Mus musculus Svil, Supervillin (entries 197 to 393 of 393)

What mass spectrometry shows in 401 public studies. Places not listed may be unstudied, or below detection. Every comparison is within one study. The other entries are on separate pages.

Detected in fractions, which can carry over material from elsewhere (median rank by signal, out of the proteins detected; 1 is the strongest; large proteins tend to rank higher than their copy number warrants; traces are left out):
- heart, decellularized extracellular matrix | no. 180 of 2600 (1 study)
- heart, membranes | no. 410 of 4900 (1 study)
- lung, nuclear extract | no. 600 of 7400 (1 study)
- heart left ventricle, soluble fraction | no. 430 of 3800 (1 study)
- early differentiated embryonic stem cells, chromatin | no. 470 of 4200 (1 study)
- urinary bladder, integral membranes | no. 350 of 1800 (1 study)
- prostate dorsolateral lobe, extracellular matrix | no. 340 of 1200 (1 study)
- C2C12 cells, nucleus | no. 790 of 5800 (1 study)
- skeletal muscle, insoluble fraction | no. 440 of 1800 (1 study)
- dermal microvascular endothelial cells, extracellular vesicles | no. 730 of 3300 (1 study)
- pancreas, soluble fraction | no. 850 of 4000 (1 study)
- liver, nuclear extract | no. 1100 of 6500 (1 study)
- bone marrow neutrophils, neutrophil extracellular traps | no. 1100 of 4600 (1 study)
- kidney, nuclear extract | no. 1600 of 7200 (1 study)

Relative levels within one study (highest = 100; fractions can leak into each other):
- glomerular endothelial cells 100, mesangial cells 28, podocytes 4
- liver 100, kidney 80, brain 38
- intestinal smooth muscle 100, intestinal crypt (Paneth cell-enriched) 14, intestinal villus 4
- muscle-tendon junction 100, skeletal muscle 94, tendon 45
- liver 100, kidney 74, brain 42
- stomach 100, skeletal muscle 96, large intestine 82, lung 68, down to brain 12
- sciatic nerve 100, paw skin 71, dorsal root ganglion 36

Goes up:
- trametinib plus nintedanib (7 days) vs untreated, in secreted proteins in concentrated culture supernatant of mouse 9091 pancreatic cancer cells: 2.1-fold (n=3)
- TLR9 ligand added vs none, in wild-type B cells stimulated with anti-IgM and anti-CD40, in splenic CD23+ B cells from mice, purified and stimulated in vitro: 1.9-fold (n=4)
- TLR9 ligand added vs none, in Rock1 knockout B cells stimulated with anti-IgM and anti-CD40, in splenic CD23+ B cells from mice, purified and stimulated in vitro: 1.9-fold (n=4)
- anti-IgM + anti-CD40 + IL-4 (40 h) vs naive, in B cells purified from lymph nodes of adult C57BL/6 mice: 1.8-fold (n=3)
- anti-IgM + IL-4 (40 h) vs naive, in B cells purified from lymph nodes of adult C57BL/6 mice: 1.8-fold (n=3)
- LPS (24 h) vs untreated, wild type, in bone marrow-derived macrophages from mice: quantified only in WT LPS 24h (n=3)
- high-fat diet vs normal chow diet, in interscapular brown adipose tissue of mice: 2-fold (n=4)
- DSS-induced colitis vs healthy control, in colon of adult C57BL/6 mice: 1.6-fold (n=2)
- wild-type C. rodentium-attached cells (6 dpi) vs uninfected, in EpCAM+ colonic epithelial cells sorted from distal colon of C57BL/6 mice: 1.6-fold (n=3)
- CRM12 C. rodentium-attached cells (6 dpi) vs uninfected, in EpCAM+ colonic epithelial cells sorted from distal colon of C57BL/6 mice: 1.4-fold (n=3)
- 2i + LIF medium vs serum + LIF medium, in 46C mouse embryonic stem cells: 1.7-fold (n=2)
- Pam3CSK4 priming then transfected Kdo2-lipid A vs untreated, in immortalized bone-marrow-derived macrophages from mice: quantified only in Primed + Kdo2 (n=3)
- AML1-ETO-driven vs MLL-AF9-driven leukemia, in leukemia stem cell-enriched GFP+Kit+ bone marrow cells from mice transplanted with LSK cells transduced with an oncogene: 1.9-fold (n=4)
- ERK inhibitor (24 h) vs DMSO, in primary myoblasts isolated from mouse gastrocnemius muscle and expanded in culture: 2-fold (n=3)
- Pkp2 conditional knockout vs control, in right ventricle of mice: 1.4-fold (n=5)
- skin incision vs sham, in skin of mice: 1.8-fold (n=3)

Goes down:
- high-fat diet vs normal chow diet, in aorta arch of adult male Ldlr-/- mice: 1.5-fold (n=5)
- high-fat diet vs regular chow diet, 6 months, in aorta of Ldlr-deficient mice: 1.9-fold (n=4)
- smooth muscle Srf knockout vs Cre-negative control, in whole aorta of Srf-floxed mice treated with tamoxifen: 1.5-fold (n=6)
- LPS and IL-4 (24 h) vs naive, in CD19+ B cells sorted from lymph nodes of adult C57BL/6 mice: 2.1-fold (n=3)
- sorafenib vs DMSO, in C2C12 mouse myotubes: 1.8-fold (n=3)
- DSS colitis day 10 vs healthy, in decellularized extracellular matrix of colon from mice: 1.8-fold (n=5)
- DSS colitis day 38 vs healthy, in decellularized extracellular matrix of colon from mice: 2.4-fold (n=5)
- NMDA-induced chemical LTD vs untreated, in primary cortical neurons cultured from E16.5 C57BL/6 mouse embryos: 1.4-fold (n=4)
- oxaliplatin (50 uM, 48 h) vs vehicle, in cultured dorsal root ganglion explants of adult wild-type mice: 1.5-fold (n=4)
- 48 h of epiblast-like cell induction vs untreated, in mouse embryonic stem cells (E14TG2a) differentiated towards epiblast-like cells: 2.5-fold (n=4)
- COX10 knockout vs wild type, in gastrocnemius muscle of adult male mice: 1.7-fold (n=3)
- 120 h vs 0 h, in mouse embryonic stem cell-derived gastruloids: quantified only in 0 h (n=3)
- 48 h vs 0 h, in mouse embryonic stem cell-derived gastruloids: 1.9-fold (n=3)
- 96 h vs 0 h, in mouse embryonic stem cell-derived gastruloids: 2.4-fold (n=3)
- 4 weeks vs 1 week of age, in kidney of C57BL/6J mice: 1.7-fold (n=10)
- liver-specific Lonp1 knockout vs wild type, in liver of mice: 1.6-fold (n=3)
- IgE, IL-4 and IL-33 vs untreated, in cultured primary mouse mast cells: 1.7-fold (n=4)
- 24 h 2D culture of primary hepatocytes vs whole liver, in primary hepatocytes isolated from liver of adult male C57BL/6NTac mice and 2D-cultured vs liver of adult male C57BL/6NTac mice: 2.9-fold (n=8)
- early diplotene vs late pachytene spermatocytes, in sorted male germ cells from mouse testis: quantified only in Late pachytene (n=3)

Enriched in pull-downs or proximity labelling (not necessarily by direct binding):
- HDAC6 pull-down in wild-type vs HDAC6 knockout cells, both infected with influenza A virus, in anti-HDAC6 pull-downs from mouse fibroblast cells: 36-fold (n=3)
- BirA*-LPP proximity labelling vs BirA* alone, in streptavidin pull-downs of biotinylated proteins from mouse im-PSC-C2 pancreatic fibroblasts: quantified only in LPP bait (n=3)
- BirA*-palladin proximity labelling vs BirA* control, in streptavidin pull-downs of biotinylated proteins from mouse im-PSC-C2 pancreatic fibroblasts: quantified only in Palladin bait (n=3)
- TRF2 ChIP vs IgG ChIP, in ChIP pull-downs of crosslinked chromatin from mouse liver: 3.7-fold (n=4)
- 3XFLAG-TAZ pull-down vs 3XFLAG-Ruby pull-down, in anti-FLAG pull-downs from conditionally immortalized mouse podocytes (hsMPs) expressing 3XFLAG-tagged protein: quantified only in TAZ bait (n=5)
- neurofascin-155-TurboID proximity labelling vs no-TurboID control, in streptavidin pull-downs from sternocleidomastoid muscle of biotin-injected mice: quantified only in Nfasc-TurboID (n=2)

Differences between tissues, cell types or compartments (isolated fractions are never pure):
- MoVes vs large EVs, in extracellular vesicles from mouse 4T1 breast cancer cells: 2.7-fold lower (n=3)
- CD11b-high vs CD11b-low precursors, both from control mice, in Mus musculus bone marrow monocytes: 1.6-fold higher (n=4)
- isolated brain endothelial cells vs full brain tissue, in Mus musculus: 100-fold higher (n=4)
- GFP-positive interneurons vs GFP-negative cells, both from sham mice, in Mus musculus: 3.1-fold lower (n=6)
- GFP-positive interneurons vs GFP-negative cells, both sham, in Mus musculus: 1.8-fold lower (n=6)
- crypt region (Paneth cell-enriched) vs smooth muscle, in laser-capture microdissected regions of mouse small intestine: 6.7-fold lower (n=3)
- kidney vs brain, in Mus musculus: 2.1-fold higher (n=2)
- kidney vs brain, in Mus musculus: 1.7-fold higher (n=2)
- kidney vs liver, ZT4, in Mus musculus nuclear extract: 1.5-fold lower (n=3)
- kidney vs liver, ZT10, in Mus musculus nuclear extract: 1.6-fold lower (n=3)
- left atrium vs left ventricle, in heart tissue of mice: 2.3-fold higher (n=3)
- liver vs brain, in Mus musculus: 2.6-fold higher (n=2)
- liver vs brain, in Mus musculus: 2.4-fold higher (n=2)
- lung vs liver, ZT7, in Mus musculus nuclear extract: 1.9-fold higher (n=3)
- lung vs liver, ZT10, in Mus musculus nuclear extract: 3.3-fold higher (n=3)
- mesangial cells vs endothelial cells, in Mus musculus: 2.8-fold lower (n=5)
- podocytes vs endothelial cells, in Mus musculus: 19-fold lower (n=5)
- TIS vs parental cell lysate, in Mus musculus T-cell blasts: 3.3-fold higher (n=3)
- tendon vs central muscle, in soleus muscle of mice, dissected into parts: 2-fold lower (n=4)
- tendon vs muscle-tendon junction, in soleus muscle of mice, dissected into parts: 2.3-fold lower (n=4)

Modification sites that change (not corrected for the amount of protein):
- S1011 phosphorylation (Q8K4L3): day 3 vs day 1 after plating, wild-type Erk1, in mouse NIH3T3 cell clones stably expressing human Erk1: 2.1-fold higher (n=3)
- S1011 phosphorylation (Q8K4L3): BVD-523 vs no inhibitor, Erk1 R84S, day 3, in mouse NIH3T3 cell clones stably expressing human Erk1: 3.5-fold lower (n=3)
- S1031 phosphorylation (Q8K4L3): compound 258 (2 h) vs vehicle (2 h), in muscle bundles of mice: 8.1-fold higher (n=5)
- S1031 phosphorylation (Q8K4L3): compound 258 (30 min) vs vehicle (30 min), in muscle bundles of mice: 10-fold higher (n=5)
- S1031 phosphorylation (Q8K4L3): norepinephrine (30 min) vs untreated, in isolated pancreatic islets of mice: 1.4-fold lower (n=3)
- S1077 phosphorylation (Q8K4L3): quizartinib (24 h) vs untreated, in mouse Ba/F3 cells expressing FLT3-ITD with the insertion in the juxtamembrane domain: 1.7-fold lower (n=4)
- S1077 phosphorylation (Q8K4L3): HBSS starvation (1 h) vs fed DMEM, in ULK1-re-expressing cells, in ULK1/ULK2 double knockout mouse embryonic fibroblasts: 2.5-fold lower (n=5)
- S1077 phosphorylation (Q8K4L3): day 3 vs day 1 after plating, wild-type Erk1, in mouse NIH3T3 cell clones stably expressing human Erk1: 5.4-fold lower (n=3)
- S1181 phosphorylation (Q8K4L3): chronic insulin vs untreated, both insulin-stimulated, in mouse 3T3-L1 adipocytes differentiated in culture: 1.7-fold lower (n=4)
- S1181 phosphorylation (Q8K4L3): HBSS starvation (1 h) vs fed DMEM, in ULK1-re-expressing cells, in ULK1/ULK2 double knockout mouse embryonic fibroblasts: 1.5-fold lower (n=5)
- S1181 phosphorylation (Q8K4L3): 4OHT induction of cRAF-ErT2 (2 h) vs non-induced, both with DMSO, in Erk1-knockout, Erk2-null mouse embryonic stem cells expressing analogue-sensitive Erk2 Q103A and inducible cRAF-ErT2: 2.9-fold higher (n=3)
- S1181 phosphorylation (Q8K4L3): 1-NM-PP1 vs DMSO pretreatment, both with 4OHT induction, in Erk1-knockout, Erk2-null mouse embryonic stem cells expressing analogue-sensitive Erk2 Q103A and inducible cRAF-ErT2: 1.9-fold lower (n=3)
- S1181 phosphorylation (Q8K4L3): p38a deletion (4-hydroxytamoxifen) vs ethanol vehicle, in mouse mammary tumour cells with a conditional p38a (Mapk14) allele, SILAC-labelled cultures, phosphopeptide-enriched: 2.2-fold higher (n=7)
- S1181 phosphorylation (Q8K4L3): Fgfr2 lacking exon 18 overexpression vs GFP, in mouse NMuMG mammary epithelial cells stably expressing the indicated construct: 2.5-fold higher (n=4)
- S1181 phosphorylation (Q8K4L3): Fgfr2 lacking exon 18 vs full-length Fgfr2, in mouse NMuMG mammary epithelial cells stably expressing the indicated construct: 1.9-fold higher (n=4)
- S1181 and/or S1190 phosphorylation (Q8K4L3): JAK2 V617F vs wild-type JAK2, both untreated, in mouse Ba/F3 pro-B cells expressing JAK2: 2.5-fold higher (n=4)
- S1181 and/or S1190 phosphorylation (Q8K4L3): EPO vs untreated, wild-type JAK2, in mouse Ba/F3 pro-B cells expressing JAK2: quantified only in WT untreated (n=4)
- S1278 phosphorylation (Q8K4L3): 32 °C vs 37 °C, both in 350 mOsm/l medium, in quiescent primary lung fibroblasts from mice, grown to confluence in culture: 1.6-fold higher (n=2)
- S1278 phosphorylation (Q8K4L3): Fgfr2 lacking exon 18 overexpression vs GFP, in mouse NMuMG mammary epithelial cells stably expressing the indicated construct: 2.5-fold higher (n=4)
- S218 and/or S220 phosphorylation (Q8K4L3): 4OHT induction of cRAF-ErT2 (2 h) vs non-induced, both with DMSO, in Erk1-knockout, Erk2-null mouse embryonic stem cells expressing analogue-sensitive Erk2 Q103A and inducible cRAF-ErT2: 1.8-fold higher (n=3)
- S220 phosphorylation (Q8K4L3): BCNU and auranofin (2 h) vs untreated, both without insulin, in 3T3-L1 adipocytes differentiated in culture from fibroblasts: 4.2-fold higher (n=4)
- S220 phosphorylation (Q8K4L3): BCNU and auranofin (2 h) vs untreated, both stimulated with insulin, in 3T3-L1 adipocytes differentiated in culture from fibroblasts: 4.8-fold higher (n=4)
- S220 phosphorylation (Q8K4L3): ruxolitinib and EPO vs EPO alone, wild-type JAK2, in mouse Ba/F3 pro-B cells expressing JAK2: 3.3-fold lower (n=4)
- S220 phosphorylation (Q8K4L3): MEK inhibitor vs DMSO, in mouse Ba/F3 pro-B cells expressing JAK2 V617F: 3.5-fold lower (n=4)
- S220 phosphorylation (Q8K4L3): quizartinib (1.5 h) vs untreated, in mouse Ba/F3 cells expressing FLT3-ITD with the insertion in the juxtamembrane domain: 3.2-fold lower (n=4)
- S220 phosphorylation (Q8K4L3): quizartinib (24 h) vs untreated, in mouse Ba/F3 cells expressing FLT3-ITD with the insertion in the juxtamembrane domain: 2.9-fold lower (n=4)
- S220 phosphorylation (Q8K4L3): ErbB2 knock-in with ERRα knockout vs wild type, in hearts of 15-week-old male FVB mice: 3.8-fold higher (n=5)
- S220 phosphorylation (Q8K4L3): long-acting glucagon analogue vs vehicle, wild type on high-fat diet, in liver of mice: 3.1-fold lower (n=4)
- S220 phosphorylation (Q8K4L3): p38a deletion (4-hydroxytamoxifen) vs ethanol vehicle, in mouse mammary tumour cells with a conditional p38a (Mapk14) allele, SILAC-labelled cultures, phosphopeptide-enriched: 4.5-fold lower (n=7)
- S227 phosphorylation (Q8K4L3): BCNU and auranofin (2 h) vs untreated, both without insulin, in 3T3-L1 adipocytes differentiated in culture from fibroblasts: 1.7-fold higher (n=4)
- S227 phosphorylation (Q8K4L3): BCNU and auranofin (2 h) vs untreated, both stimulated with insulin, in 3T3-L1 adipocytes differentiated in culture from fibroblasts: 2.1-fold higher (n=4)
- S227 phosphorylation (Q8K4L3): insulin (100 nM, 10 min) vs no insulin, in dexamethasone-treated cells, in mouse 3T3-L1 adipocytes differentiated in culture: 1.6-fold higher (n=4)
- S227 phosphorylation (Q8K4L3): ruxolitinib and EPO vs EPO alone, wild-type JAK2, in mouse Ba/F3 pro-B cells expressing JAK2: 2.6-fold lower (n=4)
- S227 phosphorylation (Q8K4L3): MEK inhibitor vs DMSO, in mouse Ba/F3 pro-B cells expressing JAK2 V617F: 2.2-fold lower (n=4)
- S227 phosphorylation (Q8K4L3): pilocarpine-induced status epilepticus vs mock treatment, both 24 h after, diazepam given to both, in hippocampus of adult male C57BL/6N mice: 1.5-fold higher (n=4)
- S227 phosphorylation (Q8K4L3): 32 °C vs 37 °C, both in 350 mOsm/l medium, in quiescent primary lung fibroblasts from mice, grown to confluence in culture: 1.8-fold higher (n=2)
- S227 phosphorylation (Q8K4L3): full-length Fgfr2 overexpression vs GFP, in mouse NMuMG mammary epithelial cells stably expressing the indicated construct: 1.6-fold higher (n=4)
- S227 phosphorylation (Q8K4L3): Fgfr2 lacking exon 18 overexpression vs GFP, in mouse NMuMG mammary epithelial cells stably expressing the indicated construct: 2.4-fold higher (n=4)
- S227 phosphorylation (Q8K4L3): Fgfr2 lacking exon 18 vs full-length Fgfr2, in mouse NMuMG mammary epithelial cells stably expressing the indicated construct: 1.5-fold higher (n=4)
- S227 phosphorylation (Q8K4L3): Fgfr2 lacking exon 18 fused to Bicc1 vs full-length Fgfr2 fused to Bicc1, in mouse NMuMG mammary epithelial cells stably expressing the indicated construct: 1.6-fold higher (n=3)
- S234 phosphorylation (Q8K4L3): quizartinib (24 h) vs untreated, in mouse Ba/F3 cells expressing FLT3-ITD with the insertion in the juxtamembrane domain: 2.7-fold lower (n=4)
- S234 phosphorylation (Q8K4L3): quizartinib (24 h) vs untreated, in mouse Ba/F3 cells expressing FLT3-ITD with the insertion in the tyrosine kinase domain: 7-fold lower (n=4)
- S234 phosphorylation (Q8K4L3): Fgfr2 lacking exon 18 overexpression vs GFP, in mouse NMuMG mammary epithelial cells stably expressing the indicated construct: 2.4-fold higher (n=4)
- S234 and/or S248 phosphorylation (Q8K4L3): 32 °C vs 37 °C, both in 350 mOsm/l medium, in quiescent primary lung fibroblasts from mice, grown to confluence in culture: 1.5-fold higher (n=2)
- S241 phosphorylation (Q8K4L3): JAK2 V617F vs wild-type JAK2, both untreated, in mouse Ba/F3 pro-B cells expressing JAK2: 1.5-fold higher (n=4)
- S241 phosphorylation (Q8K4L3): quizartinib (24 h) vs untreated, in mouse Ba/F3 cells expressing FLT3-ITD with the insertion in the juxtamembrane domain: 3.7-fold lower (n=4)
- S241 phosphorylation (Q8K4L3): hepatocyte-specific Lkb1 knockout vs wild type, refed state, in liver of adult male mice refed for 4 h after an 18 h fast: 2.7-fold higher (n=3)
- S241 phosphorylation (Q8K4L3): full-length Fgfr2 overexpression vs GFP, in mouse NMuMG mammary epithelial cells stably expressing the indicated construct: 1.6-fold higher (n=4)
- S241 phosphorylation (Q8K4L3): Fgfr2 lacking exon 18 overexpression vs GFP, in mouse NMuMG mammary epithelial cells stably expressing the indicated construct: 2-fold higher (n=4)
- S248 phosphorylation (Q8K4L3): insulin (100 nM, 10 min) vs no insulin, in MPQ-treated cells, in mouse 3T3-L1 adipocytes differentiated in culture: quantified only in MPQ insulin (n=4)
- S248 phosphorylation (Q8K4L3): chronic insulin vs untreated, both insulin-stimulated, in mouse 3T3-L1 adipocytes differentiated in culture: 8.2-fold lower (n=4)
- S248 phosphorylation (Q8K4L3): JAK2 V617F vs wild-type JAK2, both untreated, in mouse Ba/F3 pro-B cells expressing JAK2: 2.2-fold higher (n=4)
- S248 phosphorylation (Q8K4L3): quizartinib (24 h) vs untreated, in mouse Ba/F3 cells expressing FLT3-ITD with the insertion in the juxtamembrane domain: 2.6-fold lower (n=4)
- S248 phosphorylation (Q8K4L3): quizartinib (24 h) vs untreated, in mouse Ba/F3 cells expressing FLT3-ITD with the insertion in the tyrosine kinase domain: 3.6-fold lower (n=4)
- S419 phosphorylation (Q8K4L3): 4OHT induction of cRAF-ErT2 (2 h) vs non-induced, both with DMSO, in Erk1-knockout, Erk2-null mouse embryonic stem cells expressing analogue-sensitive Erk2 Q103A and inducible cRAF-ErT2: 2.7-fold higher (n=3)
- S419 phosphorylation (Q8K4L3): 1-NM-PP1 vs DMSO pretreatment, both with 4OHT induction, in Erk1-knockout, Erk2-null mouse embryonic stem cells expressing analogue-sensitive Erk2 Q103A and inducible cRAF-ErT2: 1.9-fold lower (n=3)
- S50 phosphorylation (Q8K4L3): insulin (100 nM, 10 min) vs no insulin, in dexamethasone-treated cells, in mouse 3T3-L1 adipocytes differentiated in culture: 3.3-fold higher (n=4)
- S50 phosphorylation (Q8K4L3): TNF vs untreated, both insulin-stimulated, in mouse 3T3-L1 adipocytes differentiated in culture: 1.7-fold higher (n=4)
- S50 phosphorylation (Q8K4L3): dexamethasone vs untreated, both unstimulated, in mouse 3T3-L1 adipocytes differentiated in culture: 2.3-fold lower (n=4)
- S50 phosphorylation (Q8K4L3): TNF vs untreated, both unstimulated, in mouse 3T3-L1 adipocytes differentiated in culture: 2-fold higher (n=4)
- S50 phosphorylation (Q8K4L3): EPO vs untreated, wild-type JAK2, in mouse Ba/F3 pro-B cells expressing JAK2: 1.6-fold lower (n=4)
- S50 phosphorylation (Q8K4L3): ruxolitinib and EPO vs EPO alone, wild-type JAK2, in mouse Ba/F3 pro-B cells expressing JAK2: 2.1-fold higher (n=4)
- S50 phosphorylation (Q8K4L3): compound 258 (2 h) vs vehicle (2 h), in muscle bundles of mice: 2.2-fold lower (n=5)
- S50 phosphorylation (Q8K4L3): day 3 vs day 1 after plating, wild-type Erk1, in mouse NIH3T3 cell clones stably expressing human Erk1: 3-fold lower (n=3)
- S50 phosphorylation (Q8K4L3): Fgfr2 lacking exon 18 fused to Bicc1 vs full-length Fgfr2 fused to Bicc1, in mouse NMuMG mammary epithelial cells stably expressing the indicated construct: 2.1-fold higher (n=3)
- S510 phosphorylation (Q8K4L3): insulin stimulation vs no insulin, both untreated, in 3T3-L1 adipocytes differentiated in culture from fibroblasts: 1.8-fold lower (n=4)
- S510 phosphorylation (Q8K4L3): ErbB2 knock-in with ERRα knockout vs wild type, in hearts of 15-week-old male FVB mice: 1.8-fold higher (n=5)
- S632 phosphorylation (Q8K4L3): JAK2 V617F vs wild-type JAK2, both untreated, in mouse Ba/F3 pro-B cells expressing JAK2: 2.1-fold higher (n=4)
- S632 phosphorylation (Q8K4L3): quizartinib (24 h) vs untreated, in mouse Ba/F3 cells expressing FLT3-ITD with the insertion in the juxtamembrane domain: 2.7-fold lower (n=4)
- S632 phosphorylation (Q8K4L3): HBSS starvation (1 h) vs fed DMEM, in ULK1-re-expressing cells, in ULK1/ULK2 double knockout mouse embryonic fibroblasts: 2.1-fold lower (n=5)
- S632 phosphorylation (Q8K4L3): full-length Fgfr2 overexpression vs GFP, in mouse NMuMG mammary epithelial cells stably expressing the indicated construct: 1.8-fold higher (n=4)
- S632 phosphorylation (Q8K4L3): Fgfr2 lacking exon 18 overexpression vs GFP, in mouse NMuMG mammary epithelial cells stably expressing the indicated construct: 2.5-fold higher (n=4)
- S632 phosphorylation (Q8K4L3): Fgfr2 lacking exon 18 fused to Bicc1 vs full-length Fgfr2 fused to Bicc1, in mouse NMuMG mammary epithelial cells stably expressing the indicated construct: 1.7-fold higher (n=3)
- S666 phosphorylation (Q8K4L3): Dp1Tyb (three Dyrk1a copies) vs Dp1Tyb with Dyrk1a reduced to two copies, in embryonic hearts of E13.5 mice: 1.4-fold higher (n=5)
- S666 phosphorylation (Q8K4L3): full-length Fgfr2 overexpression vs GFP, in mouse NMuMG mammary epithelial cells stably expressing the indicated construct: 2.1-fold higher (n=4)
- S666 phosphorylation (Q8K4L3): Fgfr2 lacking exon 18 overexpression vs GFP, in mouse NMuMG mammary epithelial cells stably expressing the indicated construct: 3.2-fold higher (n=4)
- S666 phosphorylation (Q8K4L3): Fgfr2 lacking exon 18 fused to Bicc1 vs full-length Fgfr2 fused to Bicc1, in mouse NMuMG mammary epithelial cells stably expressing the indicated construct: 1.6-fold higher (n=3)
- S761 phosphorylation (Q8K4L3): TNF vs untreated, both insulin-stimulated, in mouse 3T3-L1 adipocytes differentiated in culture: 1.7-fold higher (n=4)
- S761 phosphorylation (Q8K4L3): TNF vs untreated, both unstimulated, in mouse 3T3-L1 adipocytes differentiated in culture: 1.6-fold higher (n=4)
- S761 phosphorylation (Q8K4L3): HBSS starvation (1 h) vs fed DMEM, in ULK1-re-expressing cells, in ULK1/ULK2 double knockout mouse embryonic fibroblasts: 2.2-fold lower (n=5)
- S761 phosphorylation (Q8K4L3): 32 °C vs 37 °C, both in 350 mOsm/l medium, in quiescent primary lung fibroblasts from mice, grown to confluence in culture: 1.4-fold higher (n=2)
- S857 phosphorylation (Q8K4L3): insulin stimulation vs no insulin, both untreated, in 3T3-L1 adipocytes differentiated in culture from fibroblasts: 1.8-fold lower (n=4)
- S857 phosphorylation (Q8K4L3): JAK2 V617F vs wild-type JAK2, both untreated, in mouse Ba/F3 pro-B cells expressing JAK2: 1.9-fold higher (n=4)
- S857 phosphorylation (Q8K4L3): EPO vs untreated, wild-type JAK2, in mouse Ba/F3 pro-B cells expressing JAK2: 2.9-fold higher (n=4)
- S857 phosphorylation (Q8K4L3): ruxolitinib and EPO vs EPO alone, wild-type JAK2, in mouse Ba/F3 pro-B cells expressing JAK2: 3.2-fold lower (n=4)
- S857 phosphorylation (Q8K4L3): 24 h of epiblast-like cell induction vs untreated, in mouse embryonic stem cells (E14TG2a) differentiated towards epiblast-like cells: 6.3-fold lower (n=4)
- S857 phosphorylation (Q8K4L3): enalapril and metoprolol vs saline, in sham-operated mice, in left ventricle tissue of adult mice: 2.4-fold lower (n=6)
- S857 phosphorylation (Q8K4L3): long-acting glucagon analogue vs vehicle, chow diet, in liver of mice: 2.1-fold higher (n=4)
- S857 phosphorylation (Q8K4L3): 450 mOsm/l medium vs 350 mOsm/l control, both at 37 °C, in quiescent primary lung fibroblasts from mice, grown to confluence in culture: 1.9-fold higher (n=2)
- S857 phosphorylation (Q8K4L3): compound 258 (2 h) vs vehicle (2 h), in muscle bundles of mice: 2.7-fold higher (n=5)
- S857 phosphorylation (Q8K4L3): compound 258 (30 min) vs vehicle (30 min), in muscle bundles of mice: 2.2-fold higher (n=5)
- S869 phosphorylation (Q8K4L3): Ybx1 shRNA knockdown vs non-targeting shRNA, in mouse Ba/F3 pro-B cells expressing JAK2 V617F: 1.7-fold lower (n=4)
- S877 phosphorylation (Q8K4L3): TNF vs untreated, both insulin-stimulated, in mouse 3T3-L1 adipocytes differentiated in culture: 3.7-fold higher (n=4)
- S877 phosphorylation (Q8K4L3): TNF vs untreated, both unstimulated, in mouse 3T3-L1 adipocytes differentiated in culture: 4.1-fold higher (n=4)
- S877 phosphorylation (Q8K4L3): compound 258 (2 h) vs vehicle (2 h), in muscle bundles of mice: 2.3-fold lower (n=5)
- S960 phosphorylation (Q8K4L3): insulin stimulation vs no insulin, both untreated, in 3T3-L1 adipocytes differentiated in culture from fibroblasts: 1.6-fold lower (n=4)
- S960 phosphorylation (Q8K4L3): Ybx1 shRNA knockdown vs non-targeting shRNA, in mouse Ba/F3 pro-B cells expressing JAK2 V617F: 1.7-fold lower (n=4)
- S960 phosphorylation (Q8K4L3): TrkC D240A;D242A knock-in vs wild type, in cortex of 4-6 week-old mice: 1.3-fold lower (n=4)
- S960 phosphorylation (Q8K4L3): 72 h of epiblast-like cell induction vs untreated, in mouse embryonic stem cells (E14TG2a) differentiated towards epiblast-like cells: 4.3-fold lower (n=4)
- S960 phosphorylation (Q8K4L3): 450 mOsm/l medium vs 350 mOsm/l control, both at 37 °C, in quiescent primary lung fibroblasts from mice, grown to confluence in culture: 1.4-fold higher (n=2)
- S960 phosphorylation (Q8K4L3): 32 °C vs 37 °C, both in 350 mOsm/l medium, in quiescent primary lung fibroblasts from mice, grown to confluence in culture: 1.7-fold higher (n=2)
- S960 phosphorylation (Q8K4L3): full-length Fgfr2 overexpression vs GFP, in mouse NMuMG mammary epithelial cells stably expressing the indicated construct: 1.8-fold higher (n=4)
- S960 phosphorylation (Q8K4L3): Fgfr2 lacking exon 18 overexpression vs GFP, in mouse NMuMG mammary epithelial cells stably expressing the indicated construct: 2.2-fold higher (n=4)
- T1036 phosphorylation (Q8K4L3): norepinephrine (30 min) vs untreated, in isolated pancreatic islets of mice: 1.5-fold lower (n=3)
- T1186 phosphorylation (Q8K4L3): EPO vs untreated, wild-type JAK2, in mouse Ba/F3 pro-B cells expressing JAK2: 2.9-fold lower (n=4)
- T671 phosphorylation (Q8K4L3): Dp1Tyb (three Dyrk1a copies) vs Dp1Tyb with Dyrk1a reduced to two copies, in embryonic hearts of E13.5 mice: 1.4-fold higher (n=5)
- T811 phosphorylation (Q8K4L3): Ybx1 shRNA knockdown vs non-targeting shRNA, in mouse Ba/F3 pro-B cells expressing JAK2 V617F: 1.6-fold higher (n=4)
- T811 phosphorylation (Q8K4L3): 72 h of epiblast-like cell induction vs untreated, in mouse embryonic stem cells (E14TG2a) differentiated towards epiblast-like cells: 2.5-fold lower (n=4)
- T811 phosphorylation (Q8K4L3): pilocarpine-induced status epilepticus vs mock treatment, both 24 h after, diazepam given to both, in hippocampus of adult male C57BL/6N mice: 1.4-fold higher (n=4)
- T811 phosphorylation (Q8K4L3): day 3 vs day 1 after plating, Erk1 R84H, in mouse NIH3T3 cell clones stably expressing human Erk1: 2.6-fold lower (n=3)
- T811 phosphorylation (Q8K4L3): full-length Fgfr2 overexpression vs GFP, in mouse NMuMG mammary epithelial cells stably expressing the indicated construct: 1.8-fold higher (n=4)
- T811 phosphorylation (Q8K4L3): Fgfr2 lacking exon 18 overexpression vs GFP, in mouse NMuMG mammary epithelial cells stably expressing the indicated construct: 3.8-fold higher (n=4)
- T811 phosphorylation (Q8K4L3): Fgfr2 lacking exon 18 vs full-length Fgfr2, in mouse NMuMG mammary epithelial cells stably expressing the indicated construct: 2.1-fold higher (n=4)
- T811 phosphorylation (Q8K4L3): Fgfr2 lacking exon 18 fused to Bicc1 vs full-length Fgfr2 fused to Bicc1, in mouse NMuMG mammary epithelial cells stably expressing the indicated construct: 1.6-fold higher (n=3)
- Y512 phosphorylation (Q8K4L3): TNF vs untreated, both insulin-stimulated, in mouse 3T3-L1 adipocytes differentiated in culture: 3.1-fold higher (n=4)